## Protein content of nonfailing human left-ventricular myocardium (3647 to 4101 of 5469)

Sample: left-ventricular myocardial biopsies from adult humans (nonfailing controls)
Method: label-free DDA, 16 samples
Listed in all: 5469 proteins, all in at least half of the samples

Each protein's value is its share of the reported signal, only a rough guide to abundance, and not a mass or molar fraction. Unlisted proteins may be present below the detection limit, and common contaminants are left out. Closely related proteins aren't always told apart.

Gene	Protein name	Amount (ppm)	Found in
MZT2B	Mitotic-spindle organizing protein 2B	2.8	15/16
SON	Protein SON	2.8	16/16
LPCAT2	Lysophosphatidylcholine acyltransferase 2	2.8	16/16
SLC1A5	Neutral amino acid transporter B(0)	2.8	14/16
FCGRT	IgG receptor FcRn large subunit p51	2.8	14/16
DCTPP1	dCTP pyrophosphatase 1	2.8	16/16
TBCC	Tubulin-specific chaperone C	2.8	15/16
MARK1	Serine/threonine-protein kinase MARK1	2.8	12/16
OTC	Ornithine transcarbamylase, mitochondrial	2.8	12/16
AGPAT1	1-acyl-sn-glycerol-3-phosphate acyltransferase alpha	2.8	16/16
CHCHD1	Small ribosomal subunit protein mS37	2.8	16/16
SLC25A51	Mitochondrial nicotinamide adenine dinucleotide transporter SLC25A51	2.7	16/16
SWAP70	Switch-associated protein 70	2.7	15/16
ADISSP	Adipose-secreted signaling protein	2.7	15/16
CHKB	Choline/ethanolamine kinase	2.7	15/16
DCAF6	DDB1- and CUL4-associated factor 6	2.7	16/16
DAB2IP	Disabled homolog 2-interacting protein	2.7	10/16
CFD	Complement factor D	2.7	16/16
ARHGAP10	Rho GTPase-activating protein 10	2.7	16/16
NISCH	Nischarin	2.7	16/16
ROGDI	Protein rogdi homolog	2.7	11/16
UGGT2	UDP-glucose:glycoprotein glucosyltransferase 2	2.7	11/16
SLAIN2	SLAIN motif-containing protein 2	2.7	15/16
NHERF1	Na(+)/H(+) exchange regulatory cofactor NHE-RF1	2.7	14/16
TUBAL3	Tubulin alpha chain-like 3	2.7	16/16
NMD3	60S ribosomal export protein NMD3	2.7	14/16
MRPL42	Large ribosomal subunit protein mL42	2.7	14/16
DCAF8	DDB1- and CUL4-associated factor 8	2.7	14/16
HLA-DQA1	HLA class II histocompatibility antigen, DQ alpha 1 chain	2.7	16/16
HECW2	E3 ubiquitin-protein ligase HECW2	2.7	15/16
THUMPD2	U6 snRNA (guanine-N(2))-methyltransferase THUMPD2	2.7	13/16
GTPBP1	GTP-binding protein 1	2.7	15/16
PDCD4	Programmed cell death protein 4	2.7	16/16
IPO4	Importin-4	2.7	16/16
KLC2	Kinesin light chain 2	2.7	14/16
CPSF7	Cleavage and polyadenylation specificity factor subunit 7	2.7	15/16
FAM120B	Constitutive coactivator of peroxisome proliferator-activated receptor gamma	2.7	16/16
GIMAP1	GTPase IMAP family member 1	2.7	15/16
DPYD	Dihydropyrimidine dehydrogenase [NADP(+)]	2.7	15/16
TGFBR1	TGF-beta receptor type-1	2.7	13/16
RNF10	E3 ubiquitin-protein ligase RNF10	2.7	10/16
NPTN	Neuroplastin	2.7	16/16
RHOBTB3	Rho-related BTB domain-containing protein 3	2.7	15/16
MRPS6	Small ribosomal subunit protein bS6m	2.7	16/16
ERBIN	Erbin	2.7	16/16
LTBP4	Latent-transforming growth factor beta-binding protein 4	2.7	14/16
MIOS	GATOR2 complex protein MIOS	2.7	13/16
PNPLA4	Patatin-like phospholipase domain-containing protein 4	2.7	13/16
SNRPB2	U2 small nuclear ribonucleoprotein B''	2.7	15/16
RPAP3	RNA polymerase II-associated protein 3	2.6	11/16
SRSF10/SRSF12	Serine/arginine-rich splicing factor 10	2.6	14/16
ALDH18A1	Delta-1-pyrroline-5-carboxylate synthase	2.6	16/16
VARS2	Valine--tRNA ligase, mitochondrial	2.6	15/16
QNG1	Queuosine 5'-phosphate N-glycosylase/hydrolase	2.6	15/16
SNAPIN	SNARE-associated protein Snapin	2.6	16/16
LIMA1	LIM domain and actin-binding protein 1	2.6	13/16
SLC25A26	Mitochondrial S-adenosylmethionine carrier protein	2.6	16/16
CPTP	Ceramide-1-phosphate transfer protein	2.6	14/16
COTL1	Coactosin-like protein	2.6	15/16
SRRT	Serrate RNA effector molecule homolog	2.6	15/16
MTERF2	Transcription termination factor 2, mitochondrial	2.6	14/16
CMC2	COX assembly mitochondrial protein 2 homolog	2.6	15/16
CPNE2	Copine-2	2.6	16/16
DOCK1	Dedicator of cytokinesis protein 1	2.6	16/16
GRAMD4	GRAM domain-containing protein 4	2.6	16/16
FKBP10	Peptidyl-prolyl cis-trans isomerase FKBP10	2.6	15/16
POLG2	DNA polymerase subunit gamma-2	2.6	16/16
ZBTB40	Zinc finger and BTB domain-containing protein 40	2.6	13/16
SHBG	Sex hormone-binding globulin	2.6	14/16
DDX50	ATP-dependent RNA helicase DDX50	2.6	15/16
EDIL3	EGF-like repeat and discoidin I-like domain-containing protein 3	2.6	14/16
RABGAP1	Rab GTPase-activating protein 1	2.6	16/16
PDE6C	Cone cGMP-specific 3',5'-cyclic phosphodiesterase subunit alpha'	2.6	10/16
DNAJB2	DnaJ homolog subfamily B member 2	2.6	14/16
WDFY1	WD repeat and FYVE domain-containing protein 1	2.6	13/16
RAB8A	Ras-related protein Rab-8A	2.6	14/16
NQO1	NAD(P)H dehydrogenase [quinone] 1	2.6	15/16
ROBO1	Roundabout homolog 1	2.6	15/16
RIT1	GTP-binding protein Rit1	2.6	10/16
PKD2	Polycystin-2	2.6	15/16
COMMD8	COMM domain-containing protein 8	2.6	14/16
AIDA	Axin interactor, dorsalization-associated protein	2.6	16/16
RGN	Regucalcin	2.6	13/16
TRMT112	Multifunctional methyltransferase subunit TRM112-like protein	2.6	16/16
NUFIP2	FMR1-interacting protein NUFIP2	2.6	16/16
BNIP1	Vesicle transport protein SEC20	2.6	16/16
UNC45A	Protein unc-45 homolog A	2.6	15/16
PLCB3	1-phosphatidylinositol 4,5-bisphosphate phosphodiesterase beta-3	2.6	16/16
PDE4D	3',5'-cyclic-AMP phosphodiesterase 4D	2.6	12/16
HEATR5A	HEAT repeat-containing protein 5A	2.6	16/16
AFG2B	ATPase family gene 2 protein homolog B	2.6	14/16
EFR3A	Protein EFR3 homolog A	2.6	16/16
FMOD	Fibromodulin	2.6	14/16
NDE1	Nuclear distribution protein nudE homolog 1	2.5	16/16
SELENOW	Selenoprotein W	2.5	16/16
FHIP1B	FHF complex subunit HOOK-interacting protein 1B	2.5	13/16
MAP2	Microtubule-associated protein 2	2.5	16/16
GOLGA3	Golgin subfamily A member 3	2.5	15/16
GCHFR	GTP cyclohydrolase 1 feedback regulatory protein	2.5	9/16
ARHGEF10	Rho guanine nucleotide exchange factor 10	2.5	16/16
CEP112	Centrosomal protein of 112 kDa	2.5	10/16
SRP54	Signal recognition particle subunit SRP54	2.5	16/16
PEX1	Peroxisomal ATPase PEX1	2.5	15/16
KMT2D	Histone-lysine N-methyltransferase 2D	2.5	11/16
MAST4	Microtubule-associated serine/threonine-protein kinase 4	2.5	15/16
ITPR1	Inositol 1,4,5-trisphosphate-gated calcium channel ITPR1	2.5	16/16
NEPRO	Nucleolus and neural progenitor protein	2.5	15/16
TOP1	DNA topoisomerase 1	2.5	15/16
ADAMTSL5	ADAMTS-like protein 5	2.5	16/16
ASCC3	Activating signal cointegrator 1 complex subunit 3	2.5	13/16
GALE	UDP-glucose 4-epimerase	2.5	15/16
SLC35B2	Adenosine 3'-phospho 5'-phosphosulfate transporter 1	2.5	16/16
ZER1	Protein zer-1 homolog	2.5	14/16
VPS11	Vacuolar protein sorting-associated protein 11 homolog	2.5	15/16
AFTPH	Aftiphilin	2.5	9/16
KLC4	Kinesin light chain 4	2.5	15/16
FARS2	Phenylalanine--tRNA ligase, mitochondrial	2.5	12/16
CHMP7	Charged multivesicular body protein 7	2.5	16/16
ENDOD1	Endonuclease domain-containing 1 protein	2.5	15/16
ERLIN1	Erlin-1	2.4	12/16
COG2	Conserved oligomeric Golgi complex subunit 2	2.4	16/16
GADD45GIP1	Large ribosomal subunit protein mL64	2.4	15/16
ANKRD17	Ankyrin repeat domain-containing protein 17	2.4	10/16
KCMF1	E3 ubiquitin-protein ligase KCMF1	2.4	16/16
MRPL48	Large ribosomal subunit protein mL48	2.4	15/16
SPG11	Spatacsin	2.4	14/16
NRBF2	Nuclear receptor-binding factor 2	2.4	8/16
PPTC7	Protein phosphatase PTC7 homolog	2.4	15/16
PRKD1	Serine/threonine-protein kinase D1	2.4	16/16
DDX24	ATP-dependent RNA helicase DDX24	2.4	16/16
LMAN2L	VIP36-like protein	2.4	15/16
POGLUT1	Protein O-glucosyltransferase 1	2.4	15/16
RAP1GAP2	Rap1 GTPase-activating protein 2	2.4	16/16
ABHD12	Lysophosphatidylserine lipase ABHD12	2.4	16/16
DDX60	Probable ATP-dependent RNA helicase DDX60	2.4	16/16
DENND4B	DENN domain-containing protein 4B	2.4	10/16
CPM	Carboxypeptidase M	2.4	13/16
RCOR1	REST corepressor 1	2.4	13/16
CEP20	Centrosomal protein 20	2.4	14/16
TBCEL	Tubulin-specific chaperone cofactor E-like protein	2.4	14/16
ITGA3	Integrin alpha-3	2.4	14/16
TBC1D1	TBC1 domain family member 1	2.4	16/16
SSRP1	FACT complex subunit SSRP1	2.4	16/16
NEDD4	E3 ubiquitin-protein ligase NEDD4	2.4	16/16
NKIRAS2	NF-kappa-B inhibitor-interacting Ras-like protein 2	2.4	15/16
GIMAP5	GTPase IMAP family member 5	2.4	15/16
MIB2	E3 ubiquitin-protein ligase MIB2	2.4	16/16
CDK2	Cyclin-dependent kinase 2	2.4	13/16
PC	Pyruvate carboxylase, mitochondrial	2.4	16/16
PREPL	Prolyl endopeptidase-like	2.4	14/16
FPGT-TNNI3K	Serine/threonine-protein kinase TNNI3K	2.4	13/16
TUBB4A	Tubulin beta-4A chain	2.4	14/16
ABRA	Actin-binding Rho-activating protein	2.4	13/16
SART1	U4/U6.U5 tri-snRNP-associated protein 1	2.4	15/16
MAGED2	Melanoma-associated antigen D2	2.4	16/16
TM9SF2	Transmembrane 9 superfamily member 2	2.4	14/16
GBA2	Non-lysosomal glucosylceramidase	2.4	12/16
SRR	Serine racemase	2.4	14/16
XPO5	Exportin-5	2.4	16/16
PITHD1	PITH domain-containing protein 1	2.3	16/16
ZHX2	Zinc fingers and homeoboxes protein 2	2.3	10/16
BTN2A1	Butyrophilin subfamily 2 member A1	2.3	16/16
TMED5	Transmembrane emp24 domain-containing protein 5	2.3	16/16
GATC	Glutamyl-tRNA(Gln) amidotransferase subunit C, mitochondrial	2.3	15/16
EPHA6	Ephrin type-A receptor 6	2.3	10/16
EDC4	Enhancer of mRNA-decapping protein 4	2.3	16/16
SMAP1	Stromal membrane-associated protein 1	2.3	14/16
SLC9A1	Sodium/hydrogen exchanger 1	2.3	15/16
RABGGTB	Geranylgeranyl transferase type-2 subunit beta	2.3	10/16
RNF31	E3 ubiquitin-protein ligase RNF31	2.3	16/16
TPD52L1	Tumor protein D53	2.3	13/16
GPRIN3	G protein-regulated inducer of neurite outgrowth 3	2.3	16/16
NUDCD3	NudC domain-containing protein 3	2.3	16/16
EPX	Eosinophil peroxidase	2.3	15/16
CERS6	Ceramide synthase 6	2.3	16/16
MOCS1	Molybdenum cofactor biosynthesis protein 1	2.3	16/16
CBL	E3 ubiquitin-protein ligase CBL	2.3	13/16
SH3BGRL2	SH3 domain-binding glutamic acid-rich-like protein 2	2.3	15/16
DAAM1	Disheveled-associated activator of morphogenesis 1	2.3	13/16
INTS4	Integrator complex subunit 4	2.3	14/16
TTC13	Tetratricopeptide repeat protein 13	2.3	16/16
TMBIM6	Bax inhibitor 1	2.3	16/16
IFT27	Intraflagellar transport protein 27 homolog	2.3	13/16
PHYH	Phytanoyl-CoA dioxygenase, peroxisomal	2.3	15/16
DHX29	ATP-dependent RNA helicase DHX29	2.3	15/16
HCFC2	Host cell factor 2	2.3	12/16
MTFR1	Mitochondrial fission regulator 1	2.3	12/16
ATP6V0A2	V-type proton ATPase 116 kDa subunit a 2	2.3	14/16
RPL35	Large ribosomal subunit protein uL29	2.3	15/16
AK6	Adenylate kinase isoenzyme 6	2.3	14/16
SPATS2L	SPATS2-like protein	2.3	16/16
ITGB5	Integrin beta-5	2.3	16/16
OBI1	ORC ubiquitin ligase 1	2.3	9/16
SIN3B	Paired amphipathic helix protein Sin3b	2.3	13/16
STK38	Serine/threonine-protein kinase 38	2.3	15/16
GOPC	Golgi-associated PDZ and coiled-coil motif-containing protein	2.3	15/16
SHOC1	Protein shortage in chiasmata 1 ortholog	2.3	14/16
TH	Tyrosine 3-monooxygenase	2.3	15/16
BIRC6	Dual E2 ubiquitin-conjugating enzyme/E3 ubiquitin-protein ligase BIRC6	2.3	16/16
CEP85	Centrosomal protein of 85 kDa	2.3	13/16
PLXND1	Plexin-D1	2.3	15/16
RAB23	Ras-related protein Rab-23	2.3	16/16
PIBF1	Progesterone-induced-blocking factor 1	2.3	15/16
PCDH7	Protocadherin-7	2.3	14/16
EIPR1	EARP and GARP complex-interacting protein 1	2.3	14/16
USP4	Ubiquitin carboxyl-terminal hydrolase 4	2.3	14/16
DNA2	DNA replication ATP-dependent helicase/nuclease DNA2	2.3	14/16
NUP85	Nuclear pore complex protein Nup85	2.2	16/16
PISD	Phosphatidylserine decarboxylase proenzyme, mitochondrial	2.2	12/16
HACD1	Very-long-chain (3R)-3-hydroxyacyl-CoA dehydratase 1	2.2	16/16
RNASE3	Eosinophil cationic protein	2.2	10/16
RBBP4	Histone-binding protein RBBP4	2.2	16/16
RGL2	Ral guanine nucleotide dissociation stimulator-like 2	2.2	14/16
KATNAL1	Katanin p60 ATPase-containing subunit A-like 1	2.2	9/16
COL4A4	Collagen alpha-4(IV) chain	2.2	14/16
PGPEP1	Pyroglutamyl-peptidase 1	2.2	16/16
TMED1	Transmembrane emp24 domain-containing protein 1	2.2	16/16
ANKRD28	Serine/threonine-protein phosphatase 6 regulatory ankyrin repeat subunit A	2.2	16/16
PLD1	Phospholipase D1	2.2	16/16
NRDC	Nardilysin	2.2	15/16
DUSP11	RNA/RNP complex-1-interacting phosphatase	2.2	12/16
HMCN1	Hemicentin-1	2.2	16/16
SERPINA5	Plasma serine protease inhibitor	2.2	15/16
CREG1	Protein CREG1	2.2	16/16
RPS6KA5	Ribosomal protein S6 kinase alpha-5	2.2	15/16
ICMT	Protein-S-isoprenylcysteine O-methyltransferase	2.2	16/16
LRRFIP1	Leucine-rich repeat flightless-interacting protein 1	2.2	15/16
TXNDC9	Thioredoxin domain-containing protein 9	2.2	13/16
SUGCT	Succinyl-CoA:glutarate CoA-transferase	2.2	13/16
ARFGEF3	Brefeldin A-inhibited guanine nucleotide-exchange protein 3	2.2	15/16
STX8	Syntaxin-8	2.2	14/16
FN3KRP	Ketosamine-3-kinase	2.2	16/16
MRPL51	Large ribosomal subunit protein mL51	2.2	14/16
DOLPP1	Dolichyldiphosphatase 1	2.2	15/16
FBXL8	F-box/LRR-repeat protein 8	2.2	14/16
HGH1	Protein HGH1 homolog	2.2	16/16
BID	BH3-interacting domain death agonist	2.2	14/16
PRKCA	Protein kinase C alpha type	2.2	16/16
CHMP1A	Charged multivesicular body protein 1a	2.2	16/16
NNMT	Nicotinamide N-methyltransferase	2.2	14/16
CDK6	Cyclin-dependent kinase 6	2.2	14/16
TOR1AIP2	Torsin-1A-interacting protein 2	2.2	15/16
SAFB	Scaffold attachment factor B1	2.2	15/16
M6PR	Cation-dependent mannose-6-phosphate receptor	2.2	15/16
MINDY1	Ubiquitin carboxyl-terminal hydrolase MINDY-1	2.2	16/16
PSPH	Phosphoserine phosphatase	2.2	14/16
RAP2A	Ras-related protein Rap-2a	2.1	15/16
PGAP1	GPI inositol-deacylase	2.1	14/16
CALB2	Calretinin	2.1	9/16
MARK3	MAP/microtubule affinity-regulating kinase 3	2.1	16/16
PHKG2	Phosphorylase b kinase gamma catalytic chain, liver/testis isoform	2.1	14/16
SPRYD7	SPRY domain-containing protein 7	2.1	16/16
COG7	Conserved oligomeric Golgi complex subunit 7	2.1	15/16
PDE4DIP	Myomegalin	2.1	15/16
SNX4	Sorting nexin-4	2.1	16/16
IGKV4-1	Immunoglobulin kappa variable 4-1	2.1	14/16
GDE1	Glycerophosphodiester phosphodiesterase 1	2.1	14/16
RPL3	Large ribosomal subunit protein uL3	2.1	16/16
TOMM34	Mitochondrial import receptor subunit TOM34	2.1	13/16
RINT1	RAD50-interacting protein 1	2.1	16/16
TMEM30A	Cell cycle control protein 50A	2.1	13/16
GCC2	GRIP and coiled-coil domain-containing protein 2	2.1	13/16
TMEM192	Transmembrane protein 192	2.1	15/16
ALS2	Alsin	2.1	15/16
RAPGEF4	Rap guanine nucleotide exchange factor 4	2.1	11/16
PRP4K	Serine/threonine-protein kinase PRP4 homolog	2.1	15/16
TUT4	Terminal uridylyltransferase 4	2.1	13/16
MRE11	Double-strand break repair protein MRE11	2.1	16/16
NAV1	Neuron navigator 1	2.1	16/16
BICD1	Protein bicaudal D homolog 1	2.1	11/16
IRF2BPL	Probable E3 ubiquitin-protein ligase IRF2BPL	2.1	14/16
SELENOF	Selenoprotein F	2.1	14/16
ADH6	Alcohol dehydrogenase 6	2.1	14/16
SF3B4	Splicing factor 3B subunit 4	2.1	11/16
UAP1	UDP-N-acetylhexosamine pyrophosphorylase	2.1	15/16
DYRK1A	Dual specificity tyrosine-phosphorylation-regulated kinase 1A	2.1	15/16
CXADR	Coxsackievirus and adenovirus receptor	2.1	15/16
KIF21A	Kinesin-like protein KIF21A	2.1	15/16
DNAJC30	DnaJ homolog subfamily C member 30, mitochondrial	2.1	14/16
CEP41	Centrosomal protein of 41 kDa	2.1	14/16
STXBP2	Syntaxin-binding protein 2	2.1	12/16
ALG2	Alpha-1,3/1,6-mannosyltransferase ALG2	2.1	15/16
CGNL1	Cingulin-like protein 1	2.1	16/16
MYO3B	Myosin-IIIb	2.1	13/16
INTS1	Integrator complex subunit 1	2.1	13/16
PPP1R1A	Protein phosphatase 1 regulatory subunit 1A	2.1	15/16
CD93	Complement component C1q receptor	2.1	16/16
AGO2	Protein argonaute-2	2.1	14/16
PRXL2B	Prostamide/prostaglandin F synthase	2	15/16
EHBP1L1	EH domain-binding protein 1-like protein 1	2	15/16
DDX42	ATP-dependent RNA helicase DDX42	2	16/16
FAM98C	Protein FAM98C	2	16/16
NEU3	Sialidase-3	2	16/16
TRIM33	E3 ubiquitin-protein ligase TRIM33	2	11/16
TYK2	Non-receptor tyrosine-protein kinase TYK2	2	15/16
MAN2B1	Lysosomal alpha-mannosidase	2	12/16
SIPA1L3	Signal-induced proliferation-associated 1-like protein 3	2	12/16
ARHGAP31	Rho GTPase-activating protein 31	2	16/16
ATP6AP2	Renin receptor	2	15/16
IFI35	Interferon-induced 35 kDa protein	2	16/16
PIP5K1C	Phosphatidylinositol 4-phosphate 5-kinase type-1 gamma	2	14/16
MYO15A	Unconventional myosin-XV	2	9/16
ANKS1A	Ankyrin repeat and SAM domain-containing protein 1A	2	15/16
PAXBP1	PAX3- and PAX7-binding protein 1	2	11/16
NEMF	Ribosome quality control complex subunit NEMF	2	15/16
LRRC49	Leucine-rich repeat-containing protein 49	2	13/16
DNMBP	Dynamin-binding protein	2	14/16
CEP290	Centrosomal protein of 290 kDa	2	13/16
DDX18	ATP-dependent RNA helicase DDX18	2	16/16
DNAJB11	DnaJ homolog subfamily B member 11	2	14/16
STARD10	START domain-containing protein 10	2	15/16
FBXL4	F-box/LRR-repeat protein 4	2	11/16
ARHGEF1	Rho guanine nucleotide exchange factor 1	2	16/16
SERPINA10	Protein Z-dependent protease inhibitor	2	14/16
ARHGEF15	Rho guanine nucleotide exchange factor 15	2	16/16
MARK4	MAP/microtubule affinity-regulating kinase 4	2	16/16
JAK1	Tyrosine-protein kinase JAK1	2	15/16
SEC14L2		2	11/16
MYO1G	Unconventional myosin-Ig	2	11/16
ANAPC5	Anaphase-promoting complex subunit 5	2	13/16
CHL1	Neural cell adhesion molecule L1-like protein	2	16/16
EMC10	ER membrane protein complex subunit 10	2	12/16
CTPS2	CTP synthase 2	2	15/16
VILL	Villin-like protein	2	11/16
LPXN	Leupaxin	2	13/16
VAMP7	Vesicle-associated membrane protein 7	2	16/16
ARFGAP2	ADP-ribosylation factor GTPase-activating protein 2	2	16/16
GNL3L	Guanine nucleotide-binding protein-like 3-like protein	2	10/16
SNCG	Gamma-synuclein	2	14/16
SELENOS	Selenoprotein S	2	14/16
COMMD7	COMM domain-containing protein 7	2	16/16
LRRC32	Transforming growth factor beta activator LRRC32	2	15/16
FBXO21	F-box only protein 21	2	13/16
STX18	Syntaxin-18	2	15/16
GALNS	N-acetylgalactosamine-6-sulfatase	2	16/16
ARHGAP5	Rho GTPase-activating protein 5	1.9	13/16
HDDC3	Guanosine-3',5'-bis(diphosphate) 3'-pyrophosphohydrolase MESH1	1.9	12/16
KIF13B	Kinesin-like protein KIF13B	1.9	14/16
CTPS1	CTP synthase 1	1.9	14/16
LIPA	Lysosomal acid lipase/cholesteryl ester hydrolase	1.9	15/16
TRNT1	CCA tRNA nucleotidyltransferase 1, mitochondrial	1.9	16/16
FMO4	Dimethylaniline monooxygenase [N-oxide-forming] 4	1.9	16/16
ARHGAP23	Rho GTPase-activating protein 23	1.9	13/16
ECE1	Endothelin-converting enzyme 1	1.9	15/16
RNASE6	Ribonuclease K6	1.9	14/16
ELP3	Elongator complex protein 3	1.9	15/16
TCAF1	TRPM8 channel-associated factor 1	1.9	12/16
ZNF207	BUB3-interacting and GLEBS motif-containing protein ZNF207	1.9	14/16
CHCHD6	MICOS complex subunit MIC25	1.9	16/16
SIPA1L2	Signal-induced proliferation-associated 1-like protein 2	1.9	14/16
ACYP1	Acylphosphatase-1	1.9	14/16
CENPF	Centromere protein F	1.9	8/16
FUCA2	Plasma alpha-L-fucosidase	1.9	16/16
LIG3	DNA ligase 3	1.9	15/16
SRPK3	SRSF protein kinase 3	1.9	15/16
PIK3CA	Phosphatidylinositol 4,5-bisphosphate 3-kinase catalytic subunit alpha isoform	1.9	15/16
SNF8	Vacuolar-sorting protein SNF8	1.9	14/16
DNAJC3	DnaJ homolog subfamily C member 3	1.9	14/16
GPM6B	Neuronal membrane glycoprotein M6-b	1.9	13/16
LARP4B	La-related protein 4B	1.9	16/16
PSMB8	Proteasome subunit beta type-8	1.9	13/16
XAB2	Pre-mRNA-splicing factor SYF1	1.9	14/16
UMPS	Uridine 5'-monophosphate synthase	1.9	15/16
RPS11	Small ribosomal subunit protein uS17	1.9	14/16
DKC1	H/ACA ribonucleoprotein complex subunit DKC1	1.9	16/16
TMOD2	Tropomodulin-2	1.9	13/16
RBM12B	RNA-binding protein 12B	1.9	16/16
TBC1D10B	TBC1 domain family member 10B	1.9	15/16
PRPF4	U4/U6 small nuclear ribonucleoprotein Prp4	1.9	16/16
RAP1B/RAP1BL	Ras-related protein Rap-1b	1.9	15/16
SBF2	Myotubularin-related protein 13	1.9	10/16
ADAMTSL4	ADAMTS-like protein 4	1.9	15/16
SNRPC	U1 small nuclear ribonucleoprotein C	1.9	14/16
INTS10	Integrator complex subunit 10	1.9	10/16
NXF1	Nuclear RNA export factor 1	1.9	16/16
SERAC1	Protein SERAC1	1.9	16/16
USP25	Ubiquitin carboxyl-terminal hydrolase 25	1.9	16/16
COA7	Cytochrome c oxidase assembly factor 7	1.9	16/16
CCS	Copper chaperone for superoxide dismutase	1.9	14/16
SOS2	Son of sevenless homolog 2	1.9	8/16
ATP8A1	Phospholipid-transporting ATPase IA	1.9	14/16
FEZ2	Fasciculation and elongation protein zeta-2	1.9	15/16
TAB1	TGF-beta-activated kinase 1 and MAP3K7-binding protein 1	1.9	14/16
NUP107	Nuclear pore complex protein Nup107	1.9	16/16
SEC61G	Protein transport protein Sec61 subunit gamma	1.9	16/16
ZBTB4	Zinc finger and BTB domain-containing protein 4	1.9	8/16
RBM20	RNA-binding protein 20	1.9	15/16
IGHV3-49	Immunoglobulin heavy variable 3-49	1.9	13/16
DNASE2	Deoxyribonuclease-2-alpha	1.9	13/16
DDO	D-aspartate oxidase	1.9	13/16
ALKBH7	Alpha-ketoglutarate-dependent dioxygenase alkB homolog 7, mitochondrial	1.9	14/16
CD46	Membrane cofactor protein	1.9	11/16
DOCK6	Dedicator of cytokinesis protein 6	1.8	16/16
PEF1	Peflin	1.8	13/16
SH3GL1	Endophilin-A2	1.8	13/16
DGAT1	Diacylglycerol O-acyltransferase 1	1.8	15/16
MAP3K4	Mitogen-activated protein kinase kinase kinase 4	1.8	13/16
CAV3	Caveolin-3	1.8	13/16
ANAPC7	Anaphase-promoting complex subunit 7	1.8	13/16
PKHD1L1	Fibrocystin-L	1.8	15/16
C8G	Complement component C8 gamma chain	1.8	11/16
HSPA13	Heat shock 70 kDa protein 13	1.8	13/16
MS4A14	Membrane-spanning 4-domains subfamily A member 14	1.8	16/16
OS9	Protein OS-9	1.8	15/16
GLUD2	Glutamate dehydrogenase 2, mitochondrial	1.8	11/16
BIN1	Myc box-dependent-interacting protein 1	1.8	15/16
CADPS	Calcium-dependent secretion activator 1	1.8	13/16
WDR11	WD repeat-containing protein 11	1.8	16/16
ITM2B	Integral membrane protein 2B	1.8	13/16
FAM185A	Protein FAM185A	1.8	15/16
MCU	Calcium uniporter protein, mitochondrial	1.8	15/16
ATP2C1	Calcium-transporting ATPase type 2C member 1	1.8	13/16
PLXDC2	Plexin domain-containing protein 2	1.8	15/16
TCERG1	Transcription elongation regulator 1	1.8	12/16
LUZP1	Leucine zipper protein 1	1.8	13/16
DCUN1D1	DCN1-like protein 1	1.8	11/16
THBS2	Thrombospondin-2	1.8	14/16
FGFR1OP2	FGFR1 oncogene partner 2	1.8	8/16
SMARCA5	SWI/SNF-related matrix-associated actin-dependent regulator of chromatin subfamily A member 5	1.8	14/16
TRMU	Mitochondrial tRNA-specific 2-thiouridylase 1	1.8	16/16
TNFAIP2	Tumor necrosis factor alpha-induced protein 2	1.8	16/16
LPIN2	Phosphatidate phosphatase LPIN2	1.8	10/16
SETD7	Histone-lysine N-methyltransferase SETD7	1.8	15/16
COL5A3	Collagen alpha-3(V) chain	1.8	11/16
UEVLD	Ubiquitin-conjugating enzyme E2 variant 3	1.8	16/16
FLT1	Vascular endothelial growth factor receptor 1	1.8	13/16
OXLD1	Oxidoreductase-like domain-containing protein 1	1.8	14/16
PSEN2	Presenilin-2	1.8	12/16
CAMLG	Guided entry of tail-anchored proteins factor CAMLG	1.8	13/16
VPS16	Vacuolar protein sorting-associated protein 16 homolog	1.8	14/16
CRMP1	Dihydropyrimidinase-related protein 1	1.8	15/16
FABP9	Fatty acid-binding protein 9	1.8	12/16
ASRGL1	Isoaspartyl peptidase/L-asparaginase	1.8	11/16
WDSUB1	WD repeat, SAM and U-box domain-containing protein 1	1.8	11/16
WDR19	WD repeat-containing protein 19	1.8	14/16
GMPR	GMP reductase 1	1.8	15/16
PCYOX1L	Prenylcysteine oxidase 1-like	1.8	12/16
GFUS	GDP-L-fucose synthase	1.8	14/16
SPTBN2	Spectrin beta chain, non-erythrocytic 2	1.8	14/16
GOSR1	Golgi SNAP receptor complex member 1	1.8	13/16
PPIE	Peptidyl-prolyl cis-trans isomerase E	1.8	13/16
ERC1	ELKS/Rab6-interacting/CAST family member 1	1.8	15/16
CDC42BPA	Serine/threonine-protein kinase MRCK alpha	1.8	11/16
EXOC1	Exocyst complex component 1	1.8	16/16
VIRMA	Protein virilizer homolog	1.8	9/16
FBLIM1	Filamin-binding LIM protein 1	1.8	11/16
PPP1R3F	Protein phosphatase 1 regulatory subunit 3F	1.8	16/16
DNASE1L1	Deoxyribonuclease-1-like 1	1.8	15/16
POLG	DNA polymerase subunit gamma-1	1.8	15/16
NCDN	Neurochondrin	1.8	16/16
HMCN2	Hemicentin-2	1.8	11/16
DERA	Deoxyribose-phosphate aldolase	1.8	14/16
PAXX	Protein PAXX	1.7	14/16
GHDC	GH3 domain-containing protein	1.7	16/16
PACS2	Phosphofurin acidic cluster sorting protein 2	1.7	16/16